**Bos taurus MYBPH Myosin binding protein H**

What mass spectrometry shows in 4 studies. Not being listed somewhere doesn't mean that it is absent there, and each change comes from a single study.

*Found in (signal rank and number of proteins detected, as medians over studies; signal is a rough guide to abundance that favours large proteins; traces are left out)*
  longissimus thoracis muscle | rank 130 of 600 (1 study)
  skeletal muscle | rank 120 of 580 (2 studies, 100 to 150)
  myoblasts | rank 3000 of 4800 (1 study)

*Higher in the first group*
  primary bovine myoblast lines derived from skeletal muscle and expanded in culture; conventional differentiation medium vs undifferentiated myoblasts in myoblast medium: 1.9x (n=2)